**Proteins of Chinese hamster ovary DP-12 clone 1933 cells producing an anti-IL-8 antibody, pooled subcellular fractions [1-229 of 4596]**

CHO DP-12 clone 1933 (CRL-12444) is a recombinant Chinese hamster ovary line that secretes a monoclonal antibody against human interleukin-8. Cells were grown in suspension in chemically defined medium with methotrexate, which keeps the transgene selected, and were harvested during exponential growth. Homogenates were split by differential centrifugation and sucrose density gradients into bands from the nuclear, mitochondrial and microsomal pellets plus the cytosol, and the intensities measured in these fractions were combined here and expressed as percentage shares of the total.

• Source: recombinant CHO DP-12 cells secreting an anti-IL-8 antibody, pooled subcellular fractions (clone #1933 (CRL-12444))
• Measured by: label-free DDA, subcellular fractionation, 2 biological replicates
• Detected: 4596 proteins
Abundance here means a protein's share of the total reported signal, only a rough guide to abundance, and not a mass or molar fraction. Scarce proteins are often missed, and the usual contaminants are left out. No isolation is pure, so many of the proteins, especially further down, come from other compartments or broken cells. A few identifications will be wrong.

1. I79_001666, Actin, cytoplasmic 1; 4.2%
2. HSPA5, Endoplasmic reticulum chaperone BiP; 3.1%
3. I79_011887, Glyceraldehyde-3-phosphate dehydrogenase; 2.5%
4. I79_010171, Vimentin; 2.2%
5. I79_009935, Elongation factor 1-alpha 1; 1.9%
6. I79_022682, Annexin; 1.7%
7. I79_021710, Serpin H1; 1.6%
8. I79_013131, Endoplasmin; 1.5%
9. I79_010526, Peptidyl-prolyl cis-trans isomerase; 1.3%
10. I79_003765, Protein disulfide-isomerase A3; 1.3%
11. I79_011398, 60 kDa heat shock protein, mitochondrial; 1.2%
12. I79_002954, Peroxiredoxin-1; 1.2%
13. I79_018355, Fructose-bisphosphate aldolase; 1.1%
14. I79_004880, Pyruvate kinase; 1%
15. I79_020676, Alpha-enolase; 0.85%
16. I79_021805, Cofilin-1; 0.84%
17. I79_013848, Elongation factor 2; 0.73%
18. H671_1g3330, Tubulin beta chain; 0.71%
19. I79_022098, Ferritin; 0.64%
20. H671_3g9525, Calreticulin; 0.51%
21. I79_005362, Heat shock-related 70 kDa protein 2; 0.5%
22. I79_018538, Galectin; 0.5%
23. I79_021872, Protein disulfide-isomerase A4; 0.48%
24. I79_019110, Tubulin alpha chain; 0.47%
25. I79_007616, Protein disulfide-isomerase A6; 0.44%
26. I79_020107, Hypoxia up-regulated protein 1; 0.44%
27. I79_013474, ATP synthase subunit beta; 0.42%
28. I79_001469, Transketolase; 0.41%
29. I79_008088, Heat shock protein HSP 90-beta; 0.41%
30. I79_022400, Nucleolin; 0.4%
31. I79_003599, Chondroitin sulfate proteoglycan 4; 0.4%
32. I79_006244, Galectin; 0.39%
33. I79_004246, 60S ribosomal protein L6; 0.39%
34. I79_021800, Heat shock cognate 71 kDa protein; 0.39%
35. I79_012827, Histone H4; 0.38%
36. I79_005402, Peptidyl-prolyl cis-trans isomerase; 0.37%
37. I79_009604, T-complex protein 1 subunit gamma; 0.36%
38. I79_016337, T-complex protein 1 subunit beta; 0.36%
39. H671_3g9879, 60S acidic ribosomal protein P2; 0.36%
40. I79_018157, Glutathione S-transferase P; 0.36%
41. I79_017661, T-complex protein 1 subunit zeta; 0.35%
42. I79_000715, Glyceraldehyde-3-phosphate dehydrogenase; 0.35%
43. I79_017443, Cytoskeleton-associated protein 4; 0.35%
44. I79_006338, T-complex protein 1 subunit epsilon; 0.34%
45. RPS3A, 40S ribosomal protein S3a; 0.34%
46. I79_016857, 40S ribosomal protein S4; 0.31%
47. I79_003116, Nuclease domain-containing protein 1; 0.3%
48. I79_006863, Prostaglandin F2 receptor negative regulator; 0.29%
49. I79_002981, 40S ribosomal protein S8; 0.29%
50. I79_017344, Glyceraldehyde-3-phosphate dehydrogenase; 0.29%
51. I79_015278, Ezrin; 0.29%
52. DHFR, Dihydrofolate reductase; 0.28%
53. I79_015376, Plectin; 0.28%
54. I79_013505, Proliferation-associated protein 2G4; 0.28%
55. I79_000895, Heterogeneous nuclear ribonucleoprotein Q; 0.28%
56. I79_014715, Protein S100-A10; 0.27%
57. I79_016627, 60S ribosomal protein L18; 0.27%
58. H671_3g9701, Cathepsin D; 0.26%
59. I79_017622, 60S ribosomal protein L3; 0.26%
60. I79_000212, 60S ribosomal protein L13; 0.26%
61. I79_020332, 60S ribosomal protein L7a; 0.25%
62. I79_025329, 60S ribosomal protein L8; 0.25%
63. Biogno; 0.25%
64. I79_012334, 60S ribosomal protein L5; 0.25%
65. I79_005313, Vigilin; 0.25%
66. I79_011714, Polymerase I and transcript release factor; 0.25%
67. H671_7g18194, Nucleoside diphosphate kinase; 0.25%
68. I79_009786, T-complex protein 1 subunit alpha; 0.24%
69. H671_5g14786, C-1-tetrahydrofolate synthase, cytoplasmic; 0.24%
70. I79_003036, Catalase; 0.24%
71. I79_020709, Kinesin-like protein KIF27; 0.23%
72. I79_006739, 60S ribosomal protein L4; 0.23%
73. I79_009139, Stress-70 protein, mitochondrial; 0.22%
74. I79_002427, Fatty acid synthase; 0.22%
75. I79_016132, 10 kDa heat shock protein, mitochondrial; 0.22%
76. I79_019739, Stress-induced-phosphoprotein 1; 0.22%
77. I79_000589, ATP-dependent RNA helicase DDX3X; 0.22%
78. I79_011374, 14-3-3 protein zeta/delta; 0.21%
79. I79_012144, Transitional endoplasmic reticulum ATPase; 0.21%
80. I79_017480, L-lactate dehydrogenase; 0.21%
81. I79_023509, Aconitate hydratase, mitochondrial; 0.21%
82. I79_004539, Histone H3; 0.21%
83. I79_001228, 60S acidic ribosomal protein P0; 0.21%
84. I79_006363, Heterogeneous nuclear ribonucleoprotein U; 0.21%
85. I79_007263, Malate dehydrogenase; 0.2%
86. I79_012050, 60S ribosomal protein L17; 0.2%
87. I79_017392, Guanine nucleotide-binding protein G(I)/G(S)/G(T) subunit beta-1; 0.2%
88. H671_1g2253, Heterogeneous nuclear ribonucleoprotein C-like 1-like isoform 5; 0.2%
89. H671_8g19533, T-complex protein 1 subunit eta; 0.2%
90. I79_016134, Moesin; 0.2%
91. I79_004411, Heterogeneous nuclear ribonucleoproteins A2/B1; 0.2%
92. I79_004665, Heat shock protein HSP 90-alpha; 0.2%
93. I79_011923, 40S ribosomal protein S13; 0.2%
94. I79_016673, 40S ribosomal protein S11; 0.2%
95. I79_012069, 60S ribosomal protein L11; 0.19%
96. I79_016748, 60S ribosomal protein L35; 0.19%
97. ICAM1, Intercellular adhesion molecule 1; 0.19%
98. I79_007796, Calmodulin; 0.18%
99. I79_015737, Poly(RC)-binding protein 1; 0.18%
100. I79_009882, Elongation factor 1-alpha; 0.18%
101. I79_004125, Heterogeneous nuclear ribonucleoprotein A3; 0.17%
102. I79_012110, Hydroxymethylglutaryl-CoA synthase, cytoplasmic; 0.17%
103. I79_022646, Succinate dehydrogenase [ubiquinone] flavoprotein subunit, mitochondrial; 0.17%
104. I79_022974, Heat shock cognate 71 kDa protein; 0.17%
105. H671_7g18193, Nucleoside diphosphate kinase; 0.17%
106. I79_012486, Phosphoglycerate kinase; 0.17%
107. I79_017043, 60S ribosomal protein L27; 0.17%
108. I79_012931, 60S ribosomal protein L23a; 0.17%
109. I79_014791, 60S ribosomal protein L12; 0.17%
110. I79_009386, Filamin-B; 0.16%
111. I79_017563, 40S ribosomal protein S20; 0.16%
112. I79_002399, Protein disulfide-isomerase; 0.16%
113. I79_007954, 40S ribosomal protein S2; 0.16%
114. I79_005709, 60S ribosomal protein L23; 0.16%
115. H671_1g3665, 60S ribosomal protein L9; 0.16%
116. I79_000778, T-complex protein 1 subunit theta; 0.16%
117. I79_020377, 60S ribosomal protein L29; 0.16%
118. I79_010390, Dolichyl-diphosphooligosaccharide--protein glycosyltransferase subunit 1; 0.15%
119. H671_3g11227, 60S ribosomal protein L27a; 0.15%
120. I79_021698, Heat shock cognate 71 kDa protein; 0.15%
121. I79_013226, 40S ribosomal protein SA; 0.15%
122. I79_009404, Radixin; 0.15%
123. GNAI3, Guanine nucleotide-binding protein G(i) subunit alpha-3; 0.15%
124. I79_008300, Putative ATP-dependent RNA helicase DDX5; 0.15%
125. I79_016741, Neutral alpha-glucosidase AB; 0.15%
126. H671_3g10393, Annexin; 0.15%
127. I79_010782, 40S ribosomal protein S16; 0.15%
128. I79_003466, 40S ribosomal protein S18; 0.15%
129. I79_004735, 60S ribosomal protein L30; 0.15%
130. I79_009782, Acetyl-CoA acetyltransferase, cytosolic; 0.14%
131. I79_012132, Talin-1; 0.14%
132. I79_012213, Polyadenylate-binding protein 4; 0.14%
133. I79_020113, 40S ribosomal protein S25; 0.14%
134. I79_011744, 60S ribosomal protein L27; 0.14%
135. I79_004057, Alpha-actinin-1; 0.14%
136. I79_020082, Eukaryotic translation initiation factor 5A; 0.14%
137. I79_020971, Nucleophosmin; 0.14%
138. I79_023145, Myosin-9; 0.14%
139. I79_018721, Elongation factor 1-delta; 0.14%
140. I79_019955, Polyadenylate-binding protein; 0.14%
141. I79_010895, Prohibitin; 0.14%
142. Uba1, Ubiquitin activating enzyme E1; 0.13%
143. I79_021541, 40S ribosomal protein S17; 0.13%
144. I79_002748, Eukaryotic initiation factor 4A-I; 0.13%
145. I79_008074, Protein S100; 0.13%
146. I79_006860, Sodium/potassium-transporting ATPase subunit alpha; 0.13%
147. I79_011073, Lysosome-associated membrane glycoprotein 1; 0.13%
148. I79_010107, 60S ribosomal protein L31; 0.13%
149. I79_017505, Laminin subunit beta-1; 0.13%
150. I79_002677, Ras-related protein Rap-1b; 0.13%
151. I79_017931, Putative allantoicase; 0.13%
152. I79_019322, 40S ribosomal protein S12; 0.13%
153. I79_019367, Heterogeneous nuclear ribonucleoprotein D0; 0.13%
154. I79_010729, Clathrin heavy chain; 0.13%
155. I79_016750, Elongation factor 1-gamma; 0.13%
156. I79_007777, Leucine-rich repeat-containing protein 59; 0.13%
157. I79_012022, Peptidylprolyl isomerase; 0.12%
158. I79_017373, Bifunctional purine biosynthesis protein PURH; 0.12%
159. I79_024805, Reticulocalbin-3; 0.12%
160. I79_024324, Glutathione S-transferase Mu 6; 0.12%
161. I79_012485, Phosphoglycerate kinase; 0.12%
162. I79_012581, D-3-phosphoglycerate dehydrogenase; 0.12%
163. I79_024343, 40S ribosomal protein S15a; 0.12%
164. I79_001650, Ras-related C3 botulinum toxin substrate 1; 0.12%
165. I79_002702, 60S ribosomal protein L26; 0.12%
166. I79_013806, 60S ribosomal protein L24; 0.12%
167. I79_022082, Peptidyl-prolyl cis-trans isomerase A; 0.12%
168. I79_009191, Basigin; 0.12%
169. I79_023340, 4F2 cell-surface antigen heavy chain; 0.12%
170. I79_001578, Leucine-rich PPR motif-containing protein, mitochondrial; 0.12%
171. I79_008982, ADP/ATP translocase 2; 0.11%
172. I79_023445, 6-phosphogluconate dehydrogenase, decarboxylating; 0.11%
173. I79_015184, Serine hydroxymethyltransferase; 0.11%
174. I79_016807, Acetyl-CoA acetyltransferase, mitochondrial; 0.11%
175. I79_006744, Lactase-like protein; 0.11%
176. I79_008649, T-complex protein 1 subunit delta; 0.11%
177. I79_001749, Ubiquitin; 0.11%
178. I79_012828, Histone H4; 0.11%
179. ctsz, Cathepsin Z; 0.11%
180. I79_006488, Transgelin; 0.11%
181. I79_016670, 60S ribosomal protein L13a; 0.11%
182. I79_002545, Trifunctional enzyme subunit alpha, mitochondrial; 0.11%
183. I79_020069, Epididymal secretory protein E1; 0.1%
184. I79_021029, 60S ribosomal protein L10; 0.1%
185. H671_xg20529, 3-hydroxyacyl-CoA dehydrogenase type-2; 0.1%
186. I79_003979, Ribosomal protein L15; 0.1%
187. I79_000779, T-complex protein 1 subunit theta; 0.1%
188. H671_4g12054, Acetyltransferase component of pyruvate dehydrogenase complex; 0.1%
189. I79_013501, Myosin light polypeptide 6; 0.1%
190. I79_003415, Phosphoglycerate mutase 1; 0.1%
191. I79_004260, Aldehyde dehydrogenase, mitochondrial; 0.1%
192. I79_007392, ATP synthase subunit alpha, mitochondrial; 0.1%
193. I79_004334, Voltage-dependent anion-selective channel protein 1; 0.1%
194. I79_004352, Heterogeneous nuclear ribonucleoprotein A/B; 0.099%
195. I79_012085, Chloride intracellular channel protein; 0.099%
196. H671_1g3430, Ribosomal protein; 0.098%
197. I79_005314, Septin-2; 0.097%
198. I79_016693, Heat shock protein 75 kDa, mitochondrial; 0.096%
199. I79_018369, Major vault protein; 0.096%
200. I79_013666, H-2 class II histocompatibility antigen gamma chain; 0.096%
201. I79_009199, Polypyrimidine tract-binding protein 1; 0.095%
202. I79_001876, Ribosome-binding protein 1; 0.095%
203. I79_017779, Aspartate aminotransferase; 0.094%
204. I79_008476, Thioredoxin domain-containing protein 5; 0.094%
205. I79_002033, Alpha-2-macroglobulin receptor-associated protein; 0.094%
206. I79_009791, Cation-independent mannose-6-phosphate receptor; 0.093%
207. H671_5g13631, Dihydrolipoyl dehydrogenase; 0.093%
208. I79_016819, NADH-cytochrome b5 reductase; 0.093%
209. I79_010178, Integrin alpha-V; 0.093%
210. I79_004104, UDP-glucose:glycoprotein glucosyltransferase 1; 0.093%
211. I79_022246, Protein DJ-1; 0.092%
212. I79_022378, Ras GTPase-activating-like protein IQGAP1; 0.092%
213. I79_010391, Ras-related protein Rab-7a; 0.092%
214. I79_010614, 40S ribosomal protein S23; 0.091%
215. I79_002192, Voltage-dependent anion-selective channel protein 2; 0.091%
216. LDLR, Low-density lipoprotein receptor; 0.09%
217. I79_015602, Ras-related protein Rab-14; 0.09%
218. I79_021716, 40S ribosomal protein S3; 0.089%
219. H671_5g13698, 40S ribosomal protein S28; 0.089%
220. H671_3g10221, Elongation factor Tu; 0.089%
221. I79_022927, Putative heterogeneous nuclear ribonucleoprotein A1-like protein 3; 0.089%
222. H671_xg19977, Apoptosis-inducing factor 1; 0.089%
223. I79_003570, Isocitrate dehydrogenase; 0.089%
224. I79_014218, Septin-7; 0.088%
225. I79_012224, Adenylyl cyclase-associated protein; 0.088%
226. IMPDH2, Inosine-5'-monophosphate dehydrogenase 2; 0.088%
227. I79_007162, Dolichyl-diphosphooligosaccharide--protein glycosyltransferase 48 kDa subunit; 0.088%
228. I79_004399, Neural cell adhesion molecule 1; 0.088%
229. I79_006630, Guanine nucleotide-binding protein G(I), alpha-2 subunit; 0.088%

Besides actin, GAPDH, vimentin and elongation factors, many of the top proteins are endoplasmic reticulum chaperones and folding enzymes: BiP, endoplasmin, protein disulfide-isomerases A3, A4 and A6, calreticulin, serpin H1 (the collagen chaperone HSP47) and hypoxia up-regulated protein 1. This fits a cell line engineered to secrete large amounts of antibody. The values are shares of the total signal, not absolute amounts. A similar amount of protein was processed from each fraction, so the combined ranking reflects the mix of fractions and may not match whole-cell proportions.